== CAD1 AP-1-like transcription factor YAP2 in Saccharomyces cerevisiae ==

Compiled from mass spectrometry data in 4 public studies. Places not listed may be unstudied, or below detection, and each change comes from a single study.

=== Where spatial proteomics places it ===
cytosol | yeast cells

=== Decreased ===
Zeocin vs untreated, in wild-type cells — chromatin fraction of alpha-factor G1-arrested Saccharomyces cerevisiae cells — 1.7× (n=3)
desiccated and rehydrated soluble fraction vs total lysate — clarified lysate of Saccharomyces cerevisiae BY4742 cells from log-phase culture — quantified only in total lysate (n=3)

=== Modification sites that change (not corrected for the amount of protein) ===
S151 phosphorylation (P24813): nitrogen starvation vs exponential growth, wild type — Saccharomyces cerevisiae wild-type cells grown in synthetic dextrose complete medium — 1.6× higher (n=6)
S302 phosphorylation (P24813): nitrogen starvation vs exponential growth, wild type — Saccharomyces cerevisiae wild-type cells grown in synthetic dextrose complete medium — 1.9× lower (n=6)